**Rattus norvegicus RNA-binding region-containing protein 3 (Rnpc3)**

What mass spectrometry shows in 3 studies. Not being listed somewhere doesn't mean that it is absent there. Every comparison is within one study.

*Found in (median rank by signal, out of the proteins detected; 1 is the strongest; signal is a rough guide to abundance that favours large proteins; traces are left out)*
- bone marrow mesenchymal stromal cells | #4000 of 7300 (1 study)
- heart primordium | #4300 of 7200 (1 study)
- primitive heart tube | #4500 of 7100 (1 study)

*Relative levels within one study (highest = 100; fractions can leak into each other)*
- fractions of INS-1E cells: nucleus 100, membranes 18, whole 15

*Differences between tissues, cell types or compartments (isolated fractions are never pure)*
- nucleus vs total lysate — Rattus norvegicus INS-1E cells — 6.2× higher (n=3)